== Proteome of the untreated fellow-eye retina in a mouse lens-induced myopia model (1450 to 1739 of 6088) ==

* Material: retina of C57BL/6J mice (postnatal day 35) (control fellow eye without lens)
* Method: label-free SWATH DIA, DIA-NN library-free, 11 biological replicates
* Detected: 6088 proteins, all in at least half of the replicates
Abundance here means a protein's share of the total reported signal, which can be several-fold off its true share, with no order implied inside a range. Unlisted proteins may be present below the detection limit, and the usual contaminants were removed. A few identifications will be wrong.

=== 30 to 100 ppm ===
* Aarsd1
* Abhd10
* Abhd12
* Abhd14b
* Abhd16a
* Abi1
* Actn1
* Actr1b
* Ago2
* Agpat1
* Aimp2
* Akr7a2
* Aldh1l1
* Amer2
* Ampd2
* Anxa1
* Apobec2
* Apool
* Arfgap2
* Arglu1
* Arl1
* Arl8a
* Arr3
* Arsb
* Atad1
* Atad3a
* Atp6v1g2
* Atxn10
* Atxn2l
* Bbs1
* Bbs2
* Bbs7
* Bles03
* Bphl
* Bud31
* Cacna2d1
* Cacna2d4
* Calu
* Camk2g
* Camkv
* Cask
* Cbr3
* Cbx5
* Ccar1
* Cd200
* Cd44
* Cd47
* Cdkn1b
* Cdkn2aip
* Celf4
* Cenpv
* Chtop
* Ciapin1
* Clpb
* Cmtr1
* Cnpy2
* Cops3
* Cops7a
* Coq6
* Cplx4
* Crybb1
* Csde1
* Csnk2a2
* Cspg5
* Cutc
* Dcakd
* Dctn3
* Dctn4
* Ddx19a
* Decr1
* Dhrs1
* Dkc1
* Dnajb11
* Dnajc9
* Dync1li2
* Ebp
* Echdc1
* Eif3e
* Eif3f
* Eif3l
* Eif4g1
* Eif4g2
* Emc8
* Ephx2
* Etf1
* Faf2
* Fahd2a
* FAM120A
* Fam120c
* Fbxo2
* Fbxo22
* Fhl1
* Fkbp8
* Fmr1
* Frg1
* Fundc2
* Gabra1
* Gabrb3
* Gar1
* Gdap1
* Gde1
* Gfus
* Ggps1
* Glmn
* Gmppb
* Gnai1
* Gnl1
* Gnpda2
* Gpcpd1
* Gprin1
* Gspt1
* Gtf3c1
* Gucy1a1
* Gyg1
* Hdlbp
* Hibch
* Hm13
* Hook1
* Hpca
* Hsph1
* Htt
* Huwe1
* Ik
* Isoc1
* Ivd
* Ktn1
* Lamp1
* Lamp5
* Lancl1
* Lman2l
* Lonp1
* Lrrc47
* M6pr
* Macf1
* Map1s
* Map7
* Mapre1
* Mcu
* Me2
* Mob4
* Mtdh
* Mtfp1
* Mthfd1
* Mtmr1
* Mtrex
* Mydgf
* Myh14
* Myl6
* Myo18a
* Naga
* Nans
* Nap1l4
* Ncam2
* Ncdn
* Nceh1
* Ncoa5
* Ndufb11
* Nebl
* Nectin1
* Nlgn3
* Nmral1
* Nop16
* Npl
* Nrcam
* Nrxn3
* Nt5c
* Nup85
* Ociad1
* Oga
* Opa1
* Paip1
* Parp1
* Pcbd1
* Pcif1
* Pdap1
* Pdcd6
* Pdcl
* Pde1b
* Pde6c
* Pdlim3
* Pepd
* Pigs
* Pip5k1c
* Pitpnb
* Plekhf2
* Plgrkt
* Pls3
* Polr2a
* Polr2e
* Ppp2r2a
* Ppp2r5c
* Ppp5c
* Prpf38a
* Prpf40a
* Prpsap2
* Prxl2b
* Psme3
* Ptbp1
* Ptgr2
* Pts
* Pwwp3a
* Qars1
* Rab11fip2
* Rab28
* Rab39b
* Rangap1
* Rap1gap2
* Rap2a
* Rbbp7
* Rbm25
* Rcc1
* Rcn1
* Rdh11
* Rdx
* Rilp
* Rnpep
* Rogdi
* Sacm1l
* Samd11
* Sarm1
* Sart3
* Sbds
* Scaf8
* Sdhc
* Sec11a
* Sec13
* Septin2
* Serpina1d
* Sf3b6
* Sgip1
* Sh3gl1
* Skp1
* Slc16a3
* Slc25a25
* Slc4a10
* Slmap
* Smap1
* Smarcb1
* Smpd2
* Sms
* Snx1
* Snx2
* Spag7
* Src
* Srp14
* Srp54
* Srp9
* Stag2
* Strap
* Strn3
* Stt3a
* Stt3b
* Stx12
* Stxbp5
* Sugt1
* Thoc1
* Timm44
* Tmco1
* Tmem14c
* Tmem230
* Tmem33
* Tmem63b
* Tmem65
* Tmx4
* Tpp1
* Tpp2
* Tpr
* Trappc5
* Ttyh1
* Twf1
* Txndc12
* Ube2e3
* Ube2k
* Ube2v1
* Ubxn6
* Uchl5
* Uck1
* Ufc1
* Ufm1
* Usp9x
* Vbp1
* Vps36
* Vps4a
* Wasf3
* Wbp11
* Xpnpep1
* Xpo5
* Zfr
* Znf22
* Zranb2